Os03g0214600 Os03g0214600 protein in Oryza sativa [A0A8J8XKV7]

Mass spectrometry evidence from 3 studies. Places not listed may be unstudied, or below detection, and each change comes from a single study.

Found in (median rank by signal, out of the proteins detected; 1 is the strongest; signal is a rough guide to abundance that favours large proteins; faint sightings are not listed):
- leaf | #730 of 7700 (2 studies, 650 to 810)
- seed | #720 of 6000 (1 study)
- cultured cells | #1300 of 1900 (1 study)